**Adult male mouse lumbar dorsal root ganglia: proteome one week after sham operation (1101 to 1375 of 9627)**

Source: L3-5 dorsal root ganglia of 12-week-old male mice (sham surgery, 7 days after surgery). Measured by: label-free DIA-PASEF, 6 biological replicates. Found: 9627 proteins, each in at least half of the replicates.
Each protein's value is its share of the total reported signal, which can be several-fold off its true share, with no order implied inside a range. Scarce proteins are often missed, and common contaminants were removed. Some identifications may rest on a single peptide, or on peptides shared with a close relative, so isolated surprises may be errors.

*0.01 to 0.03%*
gene	accession	name
Aars1	Q8BGQ7	Alanine--tRNA ligase, cytoplasmic
Abce1	P61222	ATP-binding cassette sub-family E member 1
Acsbg1	Q99PU5	Long-chain-fatty-acid--CoA ligase ACSBG1
Actr1b	Q8R5C5	Beta-centractin
Adam10	O35598	Disintegrin and metalloproteinase domain-containing protein 10
Adh5	P28474	Alcohol dehydrogenase class-3
Aifm1	Q9Z0X1	Apoptosis-inducing factor 1, mitochondrial
Aimp2	Q8R010	Aminoacyl tRNA synthase complex-interacting multifunctional protein 2
Aldh3a2	P47740	Aldehyde dehydrogenase family 3 member A2
Aldh7a1	Q9DBF1	Alpha-aminoadipic semialdehyde dehydrogenase
Ank2	Q8C8R3	Ankyrin-2
Anp32b	Q9EST5	Acidic leucine-rich nuclear phosphoprotein 32 family member B
Anxa1	P10107	Annexin A1
Ap3b2	Q9JME5	AP-3 complex subunit beta-2
Api5	O35841	Apoptosis inhibitor 5
Apoa2	P09813	Apolipoprotein A-II
Apoa4	P06728	Apolipoprotein A-IV
Arl1	P61211	ADP-ribosylation factor-like protein 1
Arl8b	Q9CQW2	ADP-ribosylation factor-like protein 8B
Arpc5	Q9CPW4	Actin-related protein 2/3 complex subunit 5
Art3	Q8R2G4	Ecto-ADP-ribosyltransferase 3
Arvcf	P98203	Splicing regulator ARVCF
Asrgl1	Q8C0M9	Isoaspartyl peptidase/L-asparaginase
Ass1	P16460	Argininosuccinate synthase
Atic	Q9CWJ9	Bifunctional purine biosynthesis protein ATIC
Bbs4	Q8C1Z7	BBSome complex member BBS4
Bcat2	O35855	Branched-chain-amino-acid aminotransferase, mitochondrial
Bdh1	Q80XN0	D-beta-hydroxybutyrate dehydrogenase, mitochondrial
Btf3	Q64152	Transcription factor BTF3
Cadps	Q80TJ1	Calcium-dependent secretion activator 1
Cavin2	Q63918	Caveolae-associated protein 2
Cavin3	Q91VJ2	Caveolae-associated protein 3
Cbr3	Q8K354	Carbonyl reductase [NADPH] 3
Cbx1/Cbx3	P83917	Chromobox protein homolog 1
Cbx3	P23198	Chromobox protein homolog 3
Ccdc47	Q9D024	PAT complex subunit CCDC47
Cd44	P15379	CD44 antigen
Cd59a	O55186	CD59A glycoprotein
Cda	P56389	Cytidine deaminase
Cdc37	Q61081	Hsp90 co-chaperone Cdc37
Cep170	Q6A065	Centrosomal protein of 170 kDa
Clgn	P52194	Calmegin
Clu	Q06890	Clusterin
Cmtm5	Q9D6G9	CKLF-like MARVEL transmembrane domain-containing protein 5
Cntfr	O88507	Ciliary neurotrophic factor receptor subunit alpha
Cops2	P61202	COP9 signalosome complex subunit 2
Cops3	O88543	COP9 signalosome complex subunit 3
Coro1b	Q9WUM3	Coronin-1B
Cox7b	P56393	Cytochrome c oxidase subunit 7B, mitochondrial
Cpne1/Cpne3	Q8C166	Copine-1
Cpt1a	P97742	Carnitine O-palmitoyltransferase 1, liver isoform
Csnk2a1	Q60737	Casein kinase II subunit alpha
Csnk2b	P67871	Casein kinase II subunit beta
Ctbp1/Ctbp2	O88712	C-terminal-binding protein 1
Ctnnd1	P30999	Catenin delta-1
Dbnl	Q62418	Drebrin-like protein
Dclk1	Q9JLM8	Serine/threonine-protein kinase DCLK1
Dcps	Q9DAR7	m7GpppX diphosphatase
Dctn3	Q9Z0Y1	Dynactin subunit 3
Dctn5	Q9QZB9	Dynactin subunit 5
Ddb1	Q3U1J4	DNA damage-binding protein 1
Dhcr7	O88455	7-dehydrocholesterol reductase
Dnaja2	Q9QYJ0	DnaJ homolog subfamily A member 2
Dnajb11	Q99KV1	DnaJ homolog subfamily B member 11
Dock11	A2AF47	Dedicator of cytokinesis protein 11
Dock2	Q8C3J5	Dedicator of cytokinesis protein 2
Dpt	Q9QZZ6	Dermatopontin
Dst	Q91ZU6	Dystonin
Dtna	Q9D2N4	Dystrobrevin alpha
Dusp3	Q9D7X3	Dual specificity protein phosphatase 3
Dync1li2	Q6PDL0	Cytoplasmic dynein 1 light intermediate chain 2
Dynlrb1	P62627	Dynein light chain roadblock-type 1
Echs1	Q8BH95	Enoyl-CoA hydratase, mitochondrial
Eci1	P42125	Enoyl-CoA delta isomerase 1, mitochondrial
Eci2	Q9WUR2	Enoyl-CoA delta isomerase 2
Ehd4	Q9EQP2	EH domain-containing protein 4
Eif2s2	Q99L45	Eukaryotic translation initiation factor 2 subunit 2
Eif2s3x/Eif2s3y	Q9Z0N1	Eukaryotic translation initiation factor 2 subunit 3, X-linked
Eif3d	O70194	Eukaryotic translation initiation factor 3 subunit D
Eif3f	Q9DCH4	Eukaryotic translation initiation factor 3 subunit F
Eif3j1	Q3UGC7	Eukaryotic translation initiation factor 3 subunit J-A
Eif3k	Q9DBZ5	Eukaryotic translation initiation factor 3 subunit K
Elavl1	P70372	ELAV-like protein 1
Elob	P62869	Elongin-B
Emc2	Q9CRD2	ER membrane protein complex subunit 2
Emc3	Q99KI3	ER membrane protein complex subunit 3
Eml1	Q05BC3	Echinoderm microtubule-associated protein-like 1
Eml2	Q7TNG5	Echinoderm microtubule-associated protein-like 2
Erh	P84089	Enhancer of rudimentary homolog
Erlin2	Q8BFZ9	Erlin-2
Ermp1	Q3UVK0	Endoplasmic reticulum metallopeptidase 1
Erp44	Q9D1Q6	Endoplasmic reticulum resident protein 44
Fau	P62862	Ubiquitin-like FUBI-ribosomal protein eS30 fusion protein
Fech	P22315	Ferrochelatase, mitochondrial
Fermt2	Q8CIB5	Fermitin family homolog 2
Fgf1	P61148	Fibroblast growth factor 1
Fhip2a	Q8CDM8	FHF complex subunit HOOK interacting protein 2A
Fkbp8	O35465	Peptidyl-prolyl cis-trans isomerase FKBP8
Flot2	Q60634	Flotillin-2
Gaa	P70699	Lysosomal alpha-glucosidase
Gabarapl2	P60521	Gamma-aminobutyric acid receptor-associated protein-like 2
Gc	P21614	Vitamin D-binding protein
Gdap1	O88741	Ganglioside-induced differentiation-associated protein 1
Golga1	Q9CW79	Golgin subfamily A member 1
Gpx4	O70325	Phospholipid hydroperoxide glutathione peroxidase GPX4
Grb2	Q60631	Growth factor receptor-bound protein 2
Gsta3/Gsta4	P30115	Glutathione S-transferase A3
Gsto1	O09131	Glutathione S-transferase omega-1
H2-D1	H2-D1	
Hkdc1	Q91W97	Hexokinase HKDC1
Hnrnpa0	Q9CX86	Heterogeneous nuclear ribonucleoprotein A0
Hnrnpdl	Q9Z130	Heterogeneous nuclear ribonucleoprotein D-like
Hsdl2	Q2TPA8	Hydroxysteroid dehydrogenase-like protein 2
Hspa12b	Q9CZJ2	Heat shock 70 kDa protein 12B
Hspa4l	P48722	Heat shock 70 kDa protein 4L
Hsph1	Q61699	Heat shock protein 105 kDa
Iars2	Q8BIJ6	Isoleucine--tRNA ligase, mitochondrial
Idi1	P58044	Isopentenyl-diphosphate Delta-isomerase 1
Ighg	P01863	Ig gamma-2A chain C region, A allele
Ilf2	Q9CXY6	Interleukin enhancer-binding factor 2
Ilf3	Q9Z1X4	Interleukin enhancer-binding factor 3
Inpp1	P49442	Inositol polyphosphate 1-phosphatase
Ipo5	Q8BKC5	Importin-5
Iqgap1	Q9JKF1	Ras GTPase-activating-like protein IQGAP1
Irs2	P81122	Insulin receptor substrate 2
Islr	Q6GU68	Immunoglobulin superfamily containing leucine-rich repeat protein
Itga7	Q61738	Integrin alpha-7
Ivd	Q9JHI5	Isovaleryl-CoA dehydrogenase, mitochondrial
Kdsr	Q6GV12	3-ketodihydrosphingosine reductase
Khsrp	Q3U0V1	Far upstream element-binding protein 2
Kiaa0319	Q5SZV5	Dyslexia-associated protein KIAA0319 homolog
Kif1a/Kif1b/Kif1c	P33173	Kinesin-like protein KIF1A
Ktn1	Q61595	Kinectin
Lias	Q99M04	Lipoyl synthase, mitochondrial
Lin7a/Lin7b/Lin7c	Q8JZS0	Protein lin-7 homolog A
Lrpap1	P55302	Alpha-2-macroglobulin receptor-associated protein
Lrpprc	Q6PB66	Leucine-rich PPR motif-containing protein, mitochondrial
Lsm12	Q9D0R8	Protein LSM12
Magoh	P61327	Protein mago nashi homolog
Map2	P20357	Microtubule-associated protein 2
Map2k4	P47809	Dual specificity mitogen-activated protein kinase kinase 4
Map3k19	E9Q3S4	Mitogen-activated protein kinase kinase kinase 19
Map7d2	A2AG50	MAP7 domain-containing protein 2
Mapre3	Q6PER3	Microtubule-associated protein RP/EB family member 3
Marcksl1	P28667	MARCKS-related protein
Mpdu1	Q9R0Q9	Mannose-P-dolichol utilization defect 1 protein
Mtarc2	Q922Q1	Mitochondrial amidoxime reducing component 2
Mtch1	Q791T5	Mitochondrial carrier homolog 1
Mtch2	Q791V5	Mitochondrial carrier homolog 2
Mtco1	P00397	Cytochrome c oxidase subunit 1
Mthfd1	Q922D8	C-1-tetrahydrofolate synthase, cytoplasmic
Mtnd4	P03911	NADH-ubiquinone oxidoreductase chain 4
Mup1/Mup17/Mup2	P11588	Major urinary protein 1
Myh1/Myh3/Myh4/…	Q5SX40	Myosin-1
Myl1	P05977	Myosin light chain 1/3, skeletal muscle isoform
Myo1d	Q5SYD0	Unconventional myosin-Id
Nae1	Q8VBW6	NEDD8-activating enzyme E1 regulatory subunit
Nampt	Q99KQ4	Nicotinamide phosphoribosyltransferase
Napb	P28663	Beta-soluble NSF attachment protein
Napg	Q9CWZ7	Gamma-soluble NSF attachment protein
Nav1	Q8CH77	Neuron navigator 1
Naxe	Q8K4Z3	NAD(P)H-hydrate epimerase
Nckap1	P28660	Nck-associated protein 1
Ndufa5	Q9CPP6	NADH dehydrogenase [ubiquinone] 1 alpha subcomplex subunit 5
Ndufa7	Q9Z1P6	NADH dehydrogenase [ubiquinone] 1 alpha subcomplex subunit 7
Ndufaf2	Q59J78	NADH dehydrogenase [ubiquinone] 1 alpha subcomplex assembly factor 2
Ndufb11	O09111	NADH dehydrogenase [ubiquinone] 1 beta subcomplex subunit 11, mitochondrial
Ndufb6	Q3UIU2	NADH dehydrogenase [ubiquinone] 1 beta subcomplex subunit 6
Ndufb7	Q9CR61	NADH dehydrogenase [ubiquinone] 1 beta subcomplex subunit 7
Ndufc2	Q9CQ54	NADH dehydrogenase [ubiquinone] 1 subunit C2
Npepps	Q11011	Puromycin-sensitive aminopeptidase
Nploc4	P60670	Nuclear protein localization protein 4 homolog
Nsfl1c	Q9CZ44	NSFL1 cofactor p47
Nudc	O35685	Nuclear migration protein nudC
Nutf2	P61971	Nuclear transport factor 2
Opa1	P58281	Dynamin-like GTPase OPA1, mitochondrial
Osbpl3	Q9DBS9	Oxysterol-binding protein-related protein 3
Pc	Q05920	Pyruvate carboxylase, mitochondrial
Pcyox1l	Q8C7K6	Prenylcysteine oxidase 1-like
Pdap1	Q3UHX2	28 kDa heat- and acid-stable phosphoprotein
Pdcd5	P56812	Programmed cell death protein 5
Pdhx	Q8BKZ9	Pyruvate dehydrogenase protein X component, mitochondrial
Pgam2	O70250	Phosphoglycerate mutase 2
Pgm2l1	Q8CAA7	Glucose 1,6-bisphosphate synthase
Phpt1	Q9DAK9	14 kDa phosphohistidine phosphatase
Pigz	Q8BTP0	GPI alpha-1,2-mannosyltransferase 4
Plg	P20918	Plasminogen
Poglut1	Q8BYB9	Protein O-glucosyltransferase 1
Ppa1	Q9D819	Inorganic pyrophosphatase
Ppm1a/Ppm1b	P49443	Protein phosphatase 1A
Ppme1	Q8BVQ5	Protein phosphatase methylesterase 1
Ppp1r2	Q9DCL8	Protein phosphatase inhibitor 2
Ppp2r5b	Q6PD28	Serine/threonine-protein phosphatase 2A 56 kDa regulatory subunit beta isoform
Ppp3r1	Q63810	Calcineurin subunit B type 1
Preb	Q9WUQ2	Guanine nucleotide-exchange factor SEC12
Prepl	Q8C167	Prolyl endopeptidase-like
Prkaca/Prkacb	P05132	cAMP-dependent protein kinase catalytic subunit alpha
Prkra	Q9WTX2	Interferon-inducible double-stranded RNA-dependent protein kinase activator A
Prpf19	Q99KP6	Pre-mRNA-processing factor 19
Prpsap1/Prpsap2	Q9D0M1	Phosphoribosyl pyrophosphate synthase-associated protein 1
Psip1	Q99JF8	PC4 and SFRS1-interacting protein
Psmb3	Q9R1P1	Proteasome subunit beta type-3
Psmc4	P54775	26S proteasome regulatory subunit 6B
Psmd13	Q9WVJ2	26S proteasome non-ATPase regulatory subunit 13
Psmd4	O35226	26S proteasome non-ATPase regulatory subunit 4
Psmd6	Q99JI4	26S proteasome non-ATPase regulatory subunit 6
Psme2	P97372	Proteasome activator complex subunit 2
Ptbp2	Q91Z31	Polypyrimidine tract-binding protein 2
Ptma	P26350	Prothymosin alpha
Rab21	P35282	Ras-related protein Rab-21
Raly	Q64012	RNA-binding protein Raly
Rangap1	P46061	Ran GTPase-activating protein 1
Rbbp4/Rbbp7	Q60972	Histone-binding protein RBBP4
Rbfox1/Rbfox2/Rbfox3	Q9JJ43	RNA binding protein fox-1 homolog 1
Rbms1/Rbms3	Q91W59	RNA-binding motif, single-stranded-interacting protein 1
Rdx	P26043	Radixin
Recql5	Q8VID5	ATP-dependent DNA helicase Q5
Rgs3	Q9DC04	Regulator of G-protein signaling 3
Ripk1	Q60855	Receptor-interacting serine/threonine-protein kinase 1
Rnh1	Q91VI7	Ribonuclease inhibitor
RTRAF	Q9CQE8	RNA transcription, translation and transport factor protein
S100a1	P56565	Protein S100-A1
S100a13	P97352	Protein S100-A13
Sec31a	Q3UPL0	Protein transport protein Sec31A
Sec61a1/Sec61a2	P61620	Protein transport protein Sec61 subunit alpha isoform 1
Sirt2	Q8VDQ8	NAD-dependent protein deacetylase sirtuin-2
Slc25a22	Q9D6M3	Mitochondrial glutamate carrier 1
Slc30a9	Q5IRJ6	Proton-coupled zinc antiporter SLC30A9, mitochondrial
Slc3a2	P10852	Amino acid transporter heavy chain SLC3A2
Slc44a2	Q8BY89	Choline transporter-like protein 2
Slc4a1	P04919	Band 3 anion transport protein
Slc7a5	Q9Z127	Large neutral amino acids transporter small subunit 1
Snap91	Q61548	Clathrin coat assembly protein AP180
Snrnp70	Q62376	U1 small nuclear ribonucleoprotein 70 kDa
Snx6	Q6P8X1	Sorting nexin-6
Sorbs1	Q62417	Sorbin and SH3 domain-containing protein 1
Sparc	P07214	SPARC
Srprb	P47758	Signal recognition particle receptor subunit beta
Srsf4/Srsf6	Q8VE97	Serine/arginine-rich splicing factor 4
St3gal5	O88829	Lactosylceramide alpha-2,3-sialyltransferase
Stk39	Q9Z1W9	STE20/SPS1-related proline-alanine-rich protein kinase
Stt3a	P46978	Dolichyl-diphosphooligosaccharide--protein glycosyltransferase subunit STT3A
Stx12	Q9ER00	Syntaxin-12
Stx4	P70452	Syntaxin-4
Sugt1	Q9CX34	Protein SGT1 homolog
Synj1	Q8CHC4	Synaptojanin-1
Tars1	Q9D0R2	Threonine--tRNA ligase 1, cytoplasmic
Tax1bp3	Q9DBG9	Tax1-binding protein 3
Tbca	P48428	Tubulin-specific chaperone A
Tceal3/Tceal5	Q8R0A5	Transcription elongation factor A protein-like 3
Tgm2	P21981	Protein-glutamine gamma-glutamyltransferase 2
Thnsl1	Q8BH55	Threonine synthase-like 1
Thop1	Q8C1A5	Thimet oligopeptidase
Tm9sf2	P58021	Transmembrane 9 superfamily member 2
Tm9sf3	Q9ET30	Transmembrane 9 superfamily member 3
Tmod2	Q9JKK7	Tropomodulin-2
Tnni2	P13412	Troponin I, fast skeletal muscle
Tollip	Q9QZ06	Toll-interacting protein
Tpm2	P58774	Tropomyosin beta chain
Trim28	Q62318	Transcription intermediary factor 1-beta
Ttc7b	E9Q6P5	Tetratricopeptide repeat protein 7B
Txndc5	Q91W90	Thioredoxin domain-containing protein 5
U2af1	Q9D883	Splicing factor U2AF 35 kDa subunit
Ubl4a	P21126	Ubiquitin-like protein 4A
Unc80	Q8BLN6	Protein unc-80 homolog
Uqcrh	P99028	Cytochrome b-c1 complex subunit 6, mitochondrial
Uqcrq	Q9CQ69	Cytochrome b-c1 complex subunit 8
Usp14	Q9JMA1	Ubiquitin carboxyl-terminal hydrolase 14
Vamp2/Vamp3	P63044	Vesicle-associated membrane protein 2
Vamp4	O70480	Vesicle-associated membrane protein 4
Vars2	Q3U2A8	Valine--tRNA ligase, mitochondrial
Vps51	Q3UVL4	Vacuolar protein sorting-associated protein 51 homolog
Wasf1	Q8R5H6	Actin-binding protein WASF1
Wrnip1	Q91XU0	ATPase WRNIP1
Ythdf1/Ythdf2/Ythdf3	P59326	YTH domain-containing family protein 1